Title: Aedes aegypti AaeL_AAEL014639 – AAEL014639-PA

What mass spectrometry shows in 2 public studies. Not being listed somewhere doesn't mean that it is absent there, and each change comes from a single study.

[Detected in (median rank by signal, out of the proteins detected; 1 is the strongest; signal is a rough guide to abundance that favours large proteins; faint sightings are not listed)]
- Aag-2 cells (Aedes aegypti with Chikungunya virus)  #440 of 1300 (1 study)
- Aag-2 cells  #530 of 1400 (1 study)
- midgut  #760 of 2900 (1 study)